Title: Neurospora crassa p0 (Large ribosomal subunit protein uL10) [Q96TJ5]

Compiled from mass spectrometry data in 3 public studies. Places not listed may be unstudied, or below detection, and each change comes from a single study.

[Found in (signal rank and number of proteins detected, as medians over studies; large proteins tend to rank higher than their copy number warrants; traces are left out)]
- cultured cells | rank 150 of 3200 (2 studies, 73 to 220)
- conidia | rank 260 of 3600 (1 study)
- mycelium | rank 300 of 3600 (1 study)